Staphylococcus aureus SAUSA300_1690, Putative thioredoxin

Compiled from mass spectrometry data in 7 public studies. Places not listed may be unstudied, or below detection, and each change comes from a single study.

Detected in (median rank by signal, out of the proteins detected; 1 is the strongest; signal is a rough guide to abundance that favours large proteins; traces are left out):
• cultured cells; #560 of 1400 (6 studies, 63 to 870)

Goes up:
• 6 h vs 3 h of growth, in cells of Staphylococcus aureus USA300 LAC grown in TSB: 1.7-fold (n=4)
• 16 h vs 3 h of growth, in cells of Staphylococcus aureus USA300 LAC grown in TSB: 2.5-fold (n=4)
• 16 h vs 3 h of growth, in secreted proteins from Staphylococcus aureus USA300 LAC cultures grown in TSB: 2.6-fold (n=4)

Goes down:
• growth on bovine serum vs growth on BHI, in Staphylococcus aureus JE2 (MRSA) cultures grown on agar: 4.3-fold (n=5)
• growth in milk vs growth on BHI, in Staphylococcus aureus JE2 (MRSA) cultures grown on agar: 12-fold (n=5)
• growth in milk vs growth on bovine serum, in Staphylococcus aureus JE2 (MRSA) cultures grown on agar: 2.7-fold (n=5)

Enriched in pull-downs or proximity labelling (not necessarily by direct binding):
• probe Cl-PM-P1 10 µM vs DMSO, in probe-labelled Staphylococcus aureus USA300 cells, avidin pull-down: 2.4-fold (n=4)